# Umbelliferone

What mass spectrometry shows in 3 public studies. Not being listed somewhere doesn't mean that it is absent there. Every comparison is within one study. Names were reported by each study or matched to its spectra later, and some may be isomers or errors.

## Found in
- fruit (Eriobotrya japonica)  1 study
- urine (Homo sapiens)  1 study
- fruit (Prunus armeniaca)  1 study